== Plasmodium berghei Inner membrane complex protein 1c (PBANKA_1202000) ==

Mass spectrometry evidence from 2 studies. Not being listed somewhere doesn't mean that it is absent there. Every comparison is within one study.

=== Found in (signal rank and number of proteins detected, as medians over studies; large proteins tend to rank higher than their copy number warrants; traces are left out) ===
  schizonts [no. 360 of 1800 (1 study)]
  salivary gland (Anopheles gambiae with Plasmodium berghei) [no. 820 of 3000 (1 study)]

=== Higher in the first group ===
  salivary glands of adult female Anopheles gambiae mosquitoes | Plasmodium berghei infection vs uninfected | quantified only in P. berghei infected (n=3)

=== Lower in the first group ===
  saponin-treated schizonts purified from infected mice, Plasmodium berghei ANKA | gexp15 knockout vs parental wild type | 2.2x (n=4)